# Targeted polar metabolites in uninfected cultured human red blood cells

Human A+ erythrocytes were incubated in RPMI 1640 with human serum and hypoxanthine as uninfected controls for Babesia divergens culture. Washed pellets were extracted with cold methanol. Selected metabolites were then measured by liquid chromatography with triple quadrupole mass spectrometry in negative ion mode.

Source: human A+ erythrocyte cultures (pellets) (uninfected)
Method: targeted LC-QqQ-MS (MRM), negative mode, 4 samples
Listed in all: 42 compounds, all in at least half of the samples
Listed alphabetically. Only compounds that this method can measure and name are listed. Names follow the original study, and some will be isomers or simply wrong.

Name,Seen in
2'-Deoxycytidine 5'-monophosphate,4/4
2-Deoxyribose 5-phosphate,4/4
3-Hydroxybenzoic acid,4/4
3-Methylglutaric acid,4/4
4-Pyridoxic acid,4/4
5'-Methylthioadenosine,4/4
6-Phosphogluconic acid,4/4
Allantoin,4/4
Cellobiose or Maltose,4/4
CMP,4/4
Cyclic AMP,4/4
Dihydroorotic acid,4/4
Glutathione disulfide,4/4
Hydroxyglutaric acid or Citramalic acid,4/4
IMP,4/4
Indole-3-acetic acid,3/4
Indoline carboxylic acid,4/4
Kynurenine,4/4
Malonic acid,4/4
Mannose 1-phosphate or Glucose 1-phosphate,4/4
Mannose or Sorbose,4/4
myo-Inositol,4/4
N-Acetylglucosamine 1-phosphate or N-Acetylglucosamine 6-phosphate,4/4
N-Acetylglucosamine or N-Acetylgalactosamine,4/4
N-Acetylglutamic acid,4/4
N-Acetylneuraminic acid,4/4
Nicotinic acid,4/4
o-Hydroxyhippuric acid,4/4
Orotic acid,4/4
Pantothenic acid,4/4
Pentose,4/4
Ribitol or Arabitol or Xylitol,4/4
Riboflavin,4/4
S-Adenosylhomocysteine,4/4
Sphinganine,4/4
Taurine,4/4
Taurocholic acid,4/4
TDP,4/4
UDP-hexose,4/4
UMP,4/4
Uridine,4/4
Xanthosine,4/4

The list spans nucleotides and nucleosides, sugar phosphates, redox metabolites such as oxidized glutathione, and vitamins. Taurocholic acid, indole-3-acetic acid and hydroxyhippuric acid are circulating or diet- and gut-derived compounds that likely came from the human serum in the medium or from the donors' blood.